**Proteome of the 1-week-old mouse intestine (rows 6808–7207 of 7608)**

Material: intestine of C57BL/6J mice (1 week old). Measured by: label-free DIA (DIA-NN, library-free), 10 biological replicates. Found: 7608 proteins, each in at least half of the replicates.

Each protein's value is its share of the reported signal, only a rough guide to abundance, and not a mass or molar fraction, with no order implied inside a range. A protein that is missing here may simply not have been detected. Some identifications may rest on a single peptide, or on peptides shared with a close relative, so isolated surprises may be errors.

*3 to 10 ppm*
Hap1 (Huntingtin-associated protein 1) [O35668]; Mical2 ([F-actin]-monooxygenase MICAL2) [Q8BML1]; Mospd1 (Motile sperm domain-containing protein 1) [Q8VEL0]; Orc2 (Origin recognition complex subunit 2) [Q60862]; Sorcs2 (VPS10 domain-containing receptor SorCS2) [Q9EPR5]; Tor3a (Torsin-3A) [Q9ER38]; Wdsub1 (WD repeat, SAM and U-box domain-containing protein 1) [Q9D0I6]; Znf219 (Zinc finger protein 219) [Q6IQX8].

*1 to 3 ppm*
2410002F23Rik (RIKEN cDNA 2410002F23 gene) [Q3TE80]; A2ml1 (Alpha-2-macroglobulin-like protein 1) [Q3UU35]; Aasdhppt (L-aminoadipate-semialdehyde dehydrogenase-phosphopantetheinyl transferase) [Q9CQF6]; Abcb10 (ATP-binding cassette sub-family B member 10, mitochondrial) [Q9JI39]; Abcc9 (ATP-binding cassette sub-family C member 9) [P70170]; Abhd13 (Protein ABHD13) [Q80UX8]; Abhd17c (Alpha/beta hydrolase domain-containing protein 17C) [Q8VCV1]; Abhd4 ((Lyso)-N-acylphosphatidylethanolamine lipase) [Q8VD66]; Abhd6 (Monoacylglycerol lipase ABHD6) [Q8R2Y0]; Ablim2 (Actin-binding LIM protein 2) [Q8BL65]; Actr5 (Actin-related protein 5) [Q80US4]; Adam15 (Disintegrin and metalloproteinase domain-containing protein 15) [O88839]; Adam9 (Disintegrin and metalloproteinase domain-containing protein 9) [Q61072]; Aebp2 (Zinc finger protein AEBP2) [Q9Z248]; Ago1 (Protein argonaute-1) [Q8CJG1]; Agpat4 (1-acyl-sn-glycerol-3-phosphate acyltransferase delta) [Q8K4X7].
Ahsa2 (Activator of 90 kDa heat shock protein ATPase homolog 2) [Q8N9S3]; Ak6 (Adenylate kinase isoenzyme 6) [Q8VCP8]; Aldh1l2 (Mitochondrial 10-formyltetrahydrofolate dehydrogenase) [Q8K009]; Aldh3b1 (Aldehyde dehydrogenase family 3 member B1) [Q80VQ0]; Alg9 (Alpha-1,2-mannosyltransferase ALG9) [Q8VDI9]; Amd2/Amd1 (S-adenosylmethionine decarboxylase proenzyme 2) [D3Z6H8]; Ankrd11 (Ankyrin repeat domain-containing protein 11) [E9Q4F7]; Ankrd44 (Serine/threonine-protein phosphatase 6 regulatory ankyrin repeat subunit B) [B2RXR6]; Ano9 (Anoctamin-9) [P86044]; Ap4e1 (AP-4 complex subunit epsilon-1) [Q80V94]; Apba1 (Amyloid-beta A4 precursor protein-binding family A member 1) [B2RUJ5]; Arhgap45 (Rho GTPase-activating protein 45) [Q3TBD2]; Armcx2 (Armadillo repeat-containing X-linked protein 2) [Q6A058]; Armt1 (Damage-control phosphatase ARMT1) [A6H630]; Arrdc1 (Arrestin domain-containing protein 1) [Q99KN1]; Asap2 (Arf-GAP with SH3 domain, ANK repeat and PH domain-containing protein 2) [Q7SIG6].
Atp11b (Phospholipid-transporting ATPase IF) [Q6DFW5]; Atp7a (Copper-transporting ATPase 1) [Q64430]; B4gat1 (Beta-1,4-glucuronyltransferase 1) [Q8BWP8]; Bcap29 (B-cell receptor-associated protein 29) [Q61334]; Bnip2 (BCL2/adenovirus E1B 19 kDa protein-interacting protein 2) [O54940]; Brap (BRCA1-associated protein) [Q99MP8]; Brd1 (Bromodomain-containing protein 1) [G5E8P1]; Brms1l (Breast cancer metastasis-suppressor 1-like protein) [Q3U1T3]; Cacul1 (CDK2-associated and cullin domain-containing protein 1) [Q8R0X2]; Camkk2 (Calcium/calmodulin-dependent protein kinase kinase 2) [Q8C078]; Cbll1 (E3 ubiquitin-protein ligase Hakai) [Q9JIY2]; Cbx6 (Chromobox protein homolog 6) [Q9DBY5]; Ccdc174 (Coiled-coil domain-containing protein 174) [Q3U155]; Ccdc32 (Coiled-coil domain-containing protein 32) [Q8BS39]; Ccdc88b (Coiled-coil domain-containing protein 88B) [Q4QRL3]; Ccnh (Cyclin-H) [Q61458].
Ccpg1 (Cell cycle progression protein 1) [Q640L3]; Cd40 (Tumor necrosis factor receptor superfamily member 5) [P27512]; Cdc42ep2 (Cdc42 effector protein 2) [Q8JZX9]; Cdk19 (Cyclin-dependent kinase 19) [Q8BWD8]; Ceacam2 (Cell adhesion molecule CEACAM2) [Q925P2]; Cenpe (Centromere-associated protein E) [Q6RT24]; Cenpx (Centromere protein X) [Q8C4X1]; Cln3 (Battenin) [Q61124]; Cln8 (Protein CLN8) [Q9QUK3]; Cmip (C-Maf-inducing protein) [Q9D486]; Cnksr3 (Connector enhancer of kinase suppressor of ras 3) [Q8BMA3]; Cnot4 (CCR4-NOT transcription complex subunit 4) [Q8BT14]; Cntfr (Ciliary neurotrophic factor receptor subunit alpha) [O88507]; Coa8 (Cytochrome c oxidase assembly factor 8) [Q9CQW7]; Cracr2a (EF-hand calcium-binding domain-containing protein 4B) [Q3UP38]; Ctu2 (Cytoplasmic tRNA 2-thiolation protein 2) [Q3U308].
Cyct (Cytochrome c, testis-specific) [P00015]; Cyp2j6 (Cytochrome P450 2J6) [O54750]; Cyp2w1 (Cytochrome P450 2W1) [E9Q816]; Cyp4f40 (Cytochrome P450, family 4, subfamily f, polypeptide 40) [G3UW81]; Dbh (Dopamine beta-hydroxylase) [Q64237]; Dcaf11 (DDB1- and CUL4-associated factor 11) [Q91VU6]; Dclk2 (Serine/threonine-protein kinase DCLK2) [Q6PGN3]; Ddx27 (Probable ATP-dependent RNA helicase DDX27) [Q921N6]; Ddx41 (Probable ATP-dependent RNA helicase DDX41) [Q91VN6]; Ddx50 (ATP-dependent RNA helicase DDX50) [Q99MJ9]; Ddx60 (DExD/H box helicase 60) [E9PZQ1]; Dennd6a (Protein DENND6A) [Q8BH65]; Dgcr8 (Microprocessor complex subunit DGCR8) [Q9EQM6]; Dhx32 (Putative pre-mRNA-splicing factor ATP-dependent RNA helicase DHX32) [Q8BZS9]; Dhx58 (ATP-dependent RNA helicase DHX58) [Q99J87]; Dkk3 (Dickkopf-related protein 3) [Q9QUN9].
Dnaaf10 (Dynein axonemal assembly factor 10) [Q8BGF3]; Dnaaf4 (Dynein axonemal assembly factor 4) [Q8R368]; Dnaaf5 (Dynein axonemal assembly factor 5) [B9EJR8]; Dnajb5 (DnaJ homolog subfamily B member 5) [O89114]; Dnajc28 (DnaJ homolog subfamily C member 28) [Q8VCE1]; Dnajc6 (Auxilin) [Q80TZ3]; Dnal1 (Dynein axonemal light chain 1) [Q05A62]; Dolk (Dolichol kinase) [Q8R2Y3]; Dpp8 (Dipeptidyl peptidase 8) [Q80YA7]; Dusp6 (Dual specificity protein phosphatase 6) [Q9DBB1]; Efr3a (Protein EFR3 homolog A) [Q8BG67]; Egln1 (Egl nine homolog 1) [Q91YE3]; Elmod2 (ELMO domain-containing protein 2) [Q8BGF6]; Emg1 (Ribosomal RNA small subunit methyltransferase NEP1) [O35130]; Eogt (EGF domain-specific O-linked N-acetylglucosamine transferase) [Q8BYW9]; Ep300 (Histone acetyltransferase p300) [B2RWS6].
Ep400 (E1A-binding protein p400) [Q8CHI8]; Epm2aip1 (EPM2A-interacting protein 1) [Q8VEH5]; Eri1 (3'-5' exoribonuclease 1) [Q7TMF2]; Esrp2 (Epithelial splicing regulatory protein 2) [Q8K0G8]; Evi2b (Protein EVI2B) [Q8VD58]; Exd2 (Exonuclease 3'-5' domain-containing protein 2) [Q8VEG4]; Exosc1 (Exosome complex component CSL4) [Q9DAA6]; Exosc5 (Exosome complex component RRP46) [Q9CRA8]; Eya3 (Protein phosphatase EYA3) [P97480]; Fam3b (Protein FAM3B) [Q9D309]; Far1 (Fatty acyl-CoA reductase 1) [Q922J9]; Fbxl15 (F-box/LRR-repeat protein 15) [Q91W61]; Fbxl20 (F-box/LRR-repeat protein 20) [Q9CZV8]; Fbxo2 (F-box only protein 2) [Q80UW2]; Fbxo43 (F-box only protein 43) [Q8CDI2]; Fgr (Tyrosine-protein kinase Fgr) [P14234].
Fibp (Acidic fibroblast growth factor intracellular-binding protein) [Q9JI19]; Flcn (Folliculin) [Q8QZS3]; Fn3krp (Ketosamine-3-kinase) [Q8K274]; Fosl2 (Fos-related antigen 2) [P47930]; Foxj2 (Forkhead box protein J2) [Q9ES18]; Foxj3 (Forkhead box protein J3) [Q8BUR3]; Fry (Protein furry homolog) [E9Q8I9]; Furin (Furin) [P23188]; Gas6 (Growth arrest-specific protein 6) [Q61592]; Gemin8 (Gem-associated protein 8) [Q8BHE1]; Gfod1 (Glucose-fructose oxidoreductase domain-containing protein 1) [Q3UHD2]; Gle1 (mRNA export factor GLE1) [Q8R322]; Gm10490 (Predicted gene 10490) [F6VBM2]; Gm11639 (Predicted gene 11639) [A0A1D5RLM8]; Gnai1 (Guanine nucleotide-binding protein G(i) subunit alpha-1) [B2RSH2]; Gnptab (N-acetylglucosamine-1-phosphotransferase subunits alpha/beta) [Q69ZN6].
Gpat4 (Glycerol-3-phosphate acyltransferase 4) [Q8K2C8]; Gpatch2 (G patch domain-containing protein 2) [Q7TQC7]; Gpr39 (G-protein coupled receptor 39) [Q5U431]; Gpsm1 (G-protein-signaling modulator 1) [Q6IR34]; Gramd1c (Protein Aster-C) [Q8CI52]; Gramd4 (GRAM domain-containing protein 4) [Q8CB44]; Grb14 (Growth factor receptor-bound protein 14) [Q9JLM9]; Grid2 (Glutamate receptor ionotropic, delta-2) [Q61625]; Gsdmc2 (Gasdermin-C2) [Q2KHK6]; Gspt2 (Eukaryotic peptide chain release factor GTP-binding subunit ERF3B) [Q149F3]; Gstm6 (Glutathione S-transferase Mu 6) [O35660]; Gstm7 (Glutathione S-transferase Mu 7) [Q80W21]; Gtf2h1 (General transcription factor IIH subunit 1) [Q9DBA9]; Gxylt1 (Glucoside xylosyltransferase 1) [Q3UHH8]; Hacd2 (Very-long-chain (3R)-3-hydroxyacyl-CoA dehydratase 2) [Q9D3B1]; Heatr1 (HEAT repeat-containing protein 1) [G3X9B1].
Helz (Probable helicase with zinc finger domain) [Q6DFV5]; Ids (Iduronate 2-sulfatase) [Q08890]; Ifi203 (Interferon-activable protein 203) [O35368]; Ifit2 (Interferon-induced protein with tetratricopeptide repeats 2) [Q64112]; Ifrd2 (Interferon-related developmental regulator 2) [Q9D8U0]; Ift46 (Intraflagellar transport protein 46 homolog) [Q9DB07]; Igkv4-63 (Immunoglobulin kappa variable 4-63) [A0A075B5M1]; Iglon5 (IgLON family member 5) [Q8HW98]; Igsf8 (Immunoglobulin superfamily member 8) [Q8R366]; Impact (Protein IMPACT) [O55091]; Incenp (Inner centromere protein) [Q9WU62]; Inhca (Inhibitor of carbonic anhydrase) [Q9DBD0]; Ints8 (Integrator complex subunit 8) [Q80V86]; Irak2 (Interleukin-1 receptor-associated kinase-like 2) [Q8CFA1]; Jak1 (Tyrosine-protein kinase JAK1) [P52332]; Jarid2 (Protein Jumonji) [Q62315].
Kansl2 (KAT8 regulatory NSL complex subunit 2) [Q8BQR4]; Kctd15 (BTB/POZ domain-containing protein KCTD15) [Q8K0E1]; Kctd3 (BTB/POZ domain-containing protein KCTD3) [Q8BFX3]; Kdelr2 (ER lumen protein-retaining receptor 2) [Q9CQM2]; Kif15 (Kinesin-like protein KIF15) [Q6P9L6]; Kif3a (Kinesin-like protein KIF3A) [P28741]; Kmt2d (Histone-lysine N-methyltransferase 2D) [Q6PDK2]; Knop1 (Lysine-rich nucleolar protein 1) [Q9Z2Q2]; Krt6b (Keratin, type II cytoskeletal 6B) [Q9Z331]; L3hypdh (Trans-L-3-hydroxyproline dehydratase) [Q9CXA2]; Leprot (Leptin receptor gene-related protein) [O89013]; Lpcat1 (Lysophosphatidylcholine acyltransferase 1) [Q3TFD2]; Lpin3 (Phosphatidate phosphatase LPIN3) [Q99PI4]; Lrat (Lecithin retinol acyltransferase) [Q9JI60]; Lrch4 (Leucine-rich repeat and calponin homology domain-containing protein 4) [Q921G6]; LRWD1 (Leucine-rich repeat and WD repeat-containing protein 1) [Q8BUI3].
Lsg1 (Large subunit GTPase 1 homolog) [Q3UM18]; Ltbr (Tumor necrosis factor receptor superfamily member 3) [P50284]; Lysmd2 (LysM and putative peptidoglycan-binding domain-containing protein 2) [Q9D7V2]; Map4k1 (Mitogen-activated protein kinase kinase kinase kinase 1) [P70218]; Mapkapk3 (MAP kinase-activated protein kinase 3) [Q3UMW7]; Marchf5 (E3 ubiquitin-protein ligase MARCHF5) [Q3KNM2]; Mau2 (MAU2 chromatid cohesion factor homolog) [Q9D2X5]; Met (Hepatocyte growth factor receptor) [P16056]; Mfap3 (Microfibril-associated glycoprotein 3) [Q922T2]; Mfsd1 (Lysosomal dipeptide transporter MFSD1) [Q9DC37]; Mgat4c (Alpha-1,3-mannosyl-glycoprotein 4-beta-N-acetylglucosaminyltransferase C) [Q9D306]; Misp3 (MISP family member 3) [A0A087WQ89]; Mnd1 (Meiotic nuclear division protein 1 homolog) [Q8K396]; Mocos (Molybdenum cofactor sulfurase) [Q14CH1]; Mocs1 (Molybdenum cofactor biosynthesis protein 1) [Q5RKZ7]; Mphosph8 (M-phase phosphoprotein 8) [Q3TYA6].
Mpv17 (Mitochondrial inner membrane protein Mpv17) [P19258]; Mrpl48 (Large ribosomal subunit protein mL48) [Q8JZS9]; Mrps25 (Small ribosomal subunit protein mS25) [Q9D125]; Mrtfa (Myocardin-related transcription factor A) [Q8K4J6]; Msln (Mesothelin) [Q61468]; Mtmr6 (Phosphatidylinositol-3,5-bisphosphate 3-phosphatase MTMR6) [Q8VE11]; Mvb12a (Multivesicular body subunit 12A) [Q78HU3]; Mxd1 (Max dimerization protein 1) [P50538]; Myo3b (Myosin-IIIb) [Q1EG27]; Narf (Nuclear prelamin A recognition factor) [Q9CYQ7]; Ndrg4 (Protein NDRG4) [Q8BTG7]; Ndst1 (Bifunctional heparan sulfate N-deacetylase/N-sulfotransferase 1) [Q3UHN9]; Neil3 (Endonuclease 8-like 3) [Q8K203]; Nf1 (Neurofibromin) [Q04690]; Nfatc2ip (NFATC2-interacting protein) [O09130]; Ninj1 (Ninjurin-1) [O70131].
Nlrc4 (NLR family CARD domain-containing protein 4) [Q3UP24]; Noa1 (Nitric oxide-associated protein 1) [Q9JJG9]; Nop9 (Nucleolar protein 9) [Q8BMC4]; Notch3 (Neurogenic locus notch homolog protein 3) [Q61982]; Npat (Protein NPAT) [Q8BMA5]; Npr3 (Atrial natriuretic peptide receptor 3) [P70180]; Nptxr (Neuronal pentraxin receptor) [Q99J85]; Nrcam (Neuronal cell adhesion molecule) [Q810U4]; Nrip2 (Nuclear receptor-interacting protein 2) [Q9JHR9]; Nsmce3 (Non-structural maintenance of chromosomes element 3 homolog) [Q9CPR8]; Nsrp1 (Nuclear speckle splicing regulatory protein 1) [Q5NCR9]; Nubpl (Iron-sulfur cluster transfer protein NUBPL) [Q9CWD8]; Obp1b (Odorant-binding protein 1b) [A2AEP0]; Orai1 (Calcium release-activated calcium channel protein 1) [Q8BWG9]; Paat (ATPase PAAT) [Q9D2Q3]; Pald1 (Paladin) [P70261].
Pank4 (4'-phosphopantetheine phosphatase) [Q80YV4]; Panx1 (Pannexin-1) [Q9JIP4]; Parvg (Gamma-parvin) [Q9ERD8]; Pex1 (Peroxisomal ATPase PEX1) [Q5BL07]; Pex11b (Peroxisomal membrane protein 11B) [Q9Z210]; Pex16 (Peroxisomal membrane protein PEX16) [Q91XC9]; Pgap3 (GPI-specific phospholipase A2-like PGAP3) [A2A559]; Pgcka1 (PDCD10 and GCKIII kinases-associated protein 1) [Q99K99]; Phf21a (PHD finger protein 21A) [Q6ZPK0]; Phf8 (Histone lysine demethylase PHF8) [Q80TJ7]; Pid1 (PTB-containing, cubilin and LRP1-interacting protein) [Q3UBG2]; Pigg (GPI ethanolamine phosphate transferase 2) [D3Z3Y1]; Pigo (GPI ethanolamine phosphate transferase 3, catalytic subunit) [Q9JJI6]; Pkhd1 (Fibrocystin) [E9PZ36]; Pld1 (Phospholipase D1) [Q9Z280]; Plekha1 (Pleckstrin homology domain-containing family A member 1) [Q8BUL6].
Plekhb2 (Pleckstrin homology domain-containing family B member 2) [Q9QZC7]; Plppr3 (Phospholipid phosphatase-related protein type 3) [Q7TPB0]; Pltp (Phospholipid transfer protein) [P55065]; Plxdc2 (Plexin domain-containing protein 2) [Q9DC11]; Pold2 (DNA polymerase delta subunit 2) [O35654]; Polr2m (DNA-directed RNA polymerase II subunit GRINL1A) [Q6P6I6]; Ppargc1a (Peroxisome proliferator-activated receptor gamma coactivator 1-alpha) [O70343]; Ppcdc (Phosphopantothenoylcysteine decarboxylase) [Q8BZB2]; Ppp1r37 (Protein phosphatase 1 regulatory subunit 37) [Q8BKR5]; Ppp1r3d (Protein phosphatase 1 regulatory subunit) [A2AJW4]; Ppp2r3a (3222402P14Rik protein) [B2RXC8]; Prkce (Protein kinase C epsilon type) [P16054]; Prr12 (Proline-rich protein 12) [E9PYL2]; Psenen (Gamma-secretase subunit PEN-2) [Q9CQR7]; Ptprd (Receptor-type tyrosine-protein phosphatase delta) [Q64487]; Ptprn (Receptor-type tyrosine-protein phosphatase-like N) [Q60673].
Pus10 (tRNA pseudouridine synthase Pus10) [Q9D3U0]; Pwp2 (Periodic tryptophan protein 2 homolog) [Q8BU03]; Pwwp2b (PWWP domain-containing protein 2B) [E9Q9M8]; Pyroxd2 (Pyridine nucleotide-disulfide oxidoreductase domain-containing protein 2) [Q3U4I7]; Q3U6N9 (UPF0488 protein C8orf33 homolog); Q8BGC1 (UPF0489 protein C5orf22 homolog); Q9CX25 (Uncharacterized protein C10orf143 homolog); Qtrt1 (Queuine tRNA-ribosyltransferase catalytic subunit 1) [Q9JMA2]; Qtrt2 (Queuine tRNA-ribosyltransferase accessory subunit 2) [B8ZXI1]; Rab11fip2 (Rab11 family-interacting protein 2) [G3XA57]; Rab12 (Ras-related protein Rab-12) [P35283]; Rai1 (Retinoic acid-induced protein 1) [Q61818]; Ralgapa2 (Ral GTPase-activating protein subunit alpha-2) [A3KGS3]; Rap1gap2 (Rap1 GTPase-activating protein 2) [Q5SVL6]; Rbm19 (Probable RNA-binding protein 19) [Q8R3C6]; Rbpj (Recombining binding protein suppressor of hairless) [P31266].
Rc3h1 (Roquin-1) [Q4VGL6]; Rdh13 (Retinol dehydrogenase 13) [Q8CEE7]; Rgl1 (Ral guanine nucleotide dissociation stimulator-like 1) [Q60695]; Rlim (E3 ubiquitin-protein ligase RLIM) [Q9WTV7]; Rmnd1 (Required for meiotic nuclear division protein 1 homolog) [Q8CI78]; Rnf121 (E3 ubiquitin ligase Rnf121) [Q8R1Z9]; Robo4 (Roundabout homolog 4) [Q8C310]; Rph3a (Rabphilin-3A) [P47708]; Rpp38 (Ribonuclease P protein subunit p38) [Q80UU2]; Rps6kb2 (Ribosomal protein S6 kinase beta-2) [Q9Z1M4]; Rsbn1 (Lysine-specific demethylase 9) [Q80T69]; Rtkn (Rhotekin) [Q8C6B2]; Rundc1 (RUN domain-containing protein 1) [Q0VDN7]; Sars2 (Serine--tRNA ligase, mitochondrial) [Q9JJL8]; Scaf4 (SR-related and CTD-associated factor 4) [Q7TSH6]; Scara3 (Scavenger receptor class A member 3) [Q8C850].
Scg5 (Neuroendocrine protein 7B2) [P12961]; Scgb2b27 (ABPBG27) [Q8R1E9]; Scgb3a2 (Secretoglobin family 3A member 2) [Q920H1]; Selenon (Selenoprotein N) [D3Z2R5]; Selenoo (Protein adenylyltransferase SelO, mitochondrial) [Q9DBC0]; Serpine2 (Glia-derived nexin) [Q07235]; Setd2 (Histone-lysine N-methyltransferase SETD2) [E9Q5F9]; Setdb1 (Histone-lysine N-methyltransferase SETDB1) [O88974]; Sgce (Epsilon-sarcoglycan) [O70258]; Sgk3 (Serine/threonine-protein kinase Sgk3) [Q9ERE3]; Sh3bp5l (SH3 domain-binding protein 5-like) [Q99LH9]; Sipa1 (Signal-induced proliferation-associated protein 1) [P46062]; Sirt1 (NAD-dependent protein deacetylase sirtuin-1) [Q923E4]; Slc1a4 (Neutral amino acid transporter A) [O35874]; Slc25a17 (Peroxisomal membrane protein PMP34) [O70579]; Slc25a42 (Mitochondrial coenzyme A transporter SLC25A42) [Q8R0Y8].
Slc2a3 (Solute carrier family 2, facilitated glucose transporter member 3) [P32037]; Slc2a9 (Solute carrier family 2, facilitated glucose transporter member 9) [Q3T9X0]; Slc30a5 (Proton-coupled zinc antiporter SLC30A5) [Q8R4H9]; Slc35e1 (Solute carrier family 35 member E1) [Q8CD26]; Slc36a1 (Proton-coupled amino acid transporter 1) [Q8K4D3]; Slc39a1 (Zinc transporter ZIP1) [Q9QZ03]; Slc39a5 (Zinc transporter ZIP5) [Q9D856]; Slc46a1 (Proton-coupled folate transporter) [Q6PEM8]; Slc51a (Organic solute transporter subunit alpha) [Q8R000]; Smcp (Sperm mitochondrial-associated cysteine-rich protein) [P15265]; Smg5 (Nonsense-mediated mRNA decay factor SMG5) [Q6ZPY2]; Smg6 (Telomerase-binding protein EST1A) [P61406]; Smpdl3b (Acid sphingomyelinase-like phosphodiesterase 3b) [P58242]; Smtnl2 (Smoothelin-like protein 2) [Q8CI12]; Snx11 (Sorting nexin-11) [Q91WL6]; Snx21 (Sorting nexin-21) [Q3UR97].
Snx30 (Sorting nexin-30) [Q8CE50]; Spice1 (Spindle and centriole-associated protein 1) [Q8C804]; Spire1 (Protein spire homolog 1) [Q52KF3]; Spns1 (Protein spinster homolog 1) [Q8R0G7]; Srbd1 (S1 RNA-binding domain-containing protein 1) [Q497V5]; Srfbp1 (Serum response factor-binding protein 1) [Q9CZ91]; St3gal5 (Lactosylceramide alpha-2,3-sialyltransferase) [O88829]; Stard3nl (STARD3 N-terminal-like protein) [Q9DCI3]; Supt20h (Transcription factor SPT20 homolog) [Q7TT00]; Surf2 (Surfeit locus protein 2) [P09926]; Sytl1 (Synaptotagmin-like protein 1) [Q99N80]; Sytl4 (Synaptotagmin-like protein 4) [Q9R0Q1]; Tada1 (Transcriptional adapter 1) [Q99LM9]; Tapt1 (Transmembrane anterior posterior transformation protein 1) [Q4VBD2]; Tex52 (Testis-expressed protein 52) [Q3TTI8]; Tgfbr3 (Transforming growth factor beta receptor type 3) [O88393].
Thbs2 (Thrombospondin-2) [Q03350]; Tlk1 (Serine/threonine-protein kinase tousled-like 1) [Q8C0V0]; Tmbim1 (Protein lifeguard 3) [Q8BJZ3]; Tmcc2 (Transmembrane and coiled-coil domains protein 2) [Q80W04]; Tmed8 (Protein TMED8) [Q3UHI4]; Tmem176b (Transmembrane protein 176B) [Q9R1Q6]; Tmem181a (Transmembrane protein 181A) [A0A338P7C9]; Tmem186 (Transmembrane protein 186) [Q9CR76]; Tmem201 (Transmembrane protein 201) [A2A8U2]; Tmem220 (Transmembrane protein 220) [Q8BP07]; Tnip2 (TNFAIP3-interacting protein 2) [Q99JG7]; Tprg1l (Tumor protein p63-regulated gene 1-like protein) [Q9DBS2]; Traf6 (TNF receptor-associated factor 6) [P70196]; Trim26 (Tripartite motif-containing protein 26) [Q99PN3]; Trpm7 (Transient receptor potential cation channel subfamily M member 7) [Q923J1]; Trub1 (Pseudouridylate synthase TRUB1) [Q8C0D0].
Tsc1 (Hamartin) [Q9EP53]; Tsc2 (Tuberin) [Q61037]; Tspan4 (Tetraspanin-4) [Q9DCK3]; Ttc32 (Tetratricopeptide repeat protein 32) [Q9DAC7]; Ttc7a (Tetratricopeptide repeat protein 7A) [Q8BGB2]; Tusc1 (Tumor suppressor candidate gene 1 protein homolog) [Q673H1]; Tyw1 (S-adenosyl-L-methionine-dependent tRNA 4-demethylwyosine synthase TYW1) [Q8BJM7]; Ubr1 (E3 ubiquitin-protein ligase UBR1) [O70481]; Ubr2 (E3 ubiquitin-protein ligase UBR2) [Q6WKZ8]; Ubxn2a (UBX domain-containing protein 2A) [Q99KJ0]; Uhrf1bp1 (UHRF1 (ICBP90)-binding protein 1) [B2KF50]; Upk1b (Uroplakin-1b) [Q9Z2C6]; Upp1 (Uridine phosphorylase 1) [P52624]; Usp28 (Ubiquitin carboxyl-terminal hydrolase 28) [Q5I043]; Usp33 (Ubiquitin carboxyl-terminal hydrolase 33) [Q8R5K2]; Usp48 (Ubiquitin carboxyl-terminal hydrolase 48) [Q3V0C5].
Utp25 (U3 small nucleolar RNA-associated protein 25 homolog) [Q8BTT6]; Utp4 (U3 small nucleolar RNA-associated protein 4 homolog) [Q8R2N2]; Uxs1 (UDP-glucuronic acid decarboxylase 1) [Q91XL3]; Vma12 (Vacuolar ATPase assembly protein VMA12) [Q5SYH2]; Vps13d (Vacuolar protein sorting 13D) [B1ART2]; Vps54 (Vacuolar protein sorting-associated protein 54) [Q5SPW0]; Wars2 (Tryptophan--tRNA ligase, mitochondrial) [Q9CYK1]; Wasf1 (Actin-binding protein WASF1) [Q8R5H6]; Wdfy1 (WD repeat and FYVE domain-containing protein 1) [E9Q4P1]; Wdr20 (WD repeat-containing protein 20) [Q3UWE6]; Wdr36 (WD repeat domain 36) [Q3TAQ9]; Wdr4 (tRNA (guanine-N(7)-)-methyltransferase non-catalytic subunit WDR4) [Q9EP82]; Wdr45b (WD repeat domain phosphoinositide-interacting protein 3) [Q9CR39]; Xpnpep2 (Xaa-Pro aminopeptidase 2) [B1AVD1]; Yae1d1 (Yae1 domain-containing 1) [Q9DAY6]; Ydjc (Carbohydrate deacetylase) [Q14BV6].
Zbtb20 (Zinc finger and BTB domain-containing protein 20) [Q8K0L9]; Zdhhc17 (Palmitoyltransferase ZDHHC17) [Q80TN5]; Zdhhc21 (Palmitoyltransferase ZDHHC21) [Q9D270]; Zfx (Zinc finger X-chromosomal protein) [P17012]; Zfyve21 (Zinc finger FYVE domain-containing protein 21) [Q8VCM3]; Zfyve9 (Zinc finger FYVE domain-containing protein) [A2A8R0]; Znf143 (Zinc finger protein 143) [O70230]; Zng1 (Zinc-regulated GTPase metalloprotein activator 1) [Q8VEH6].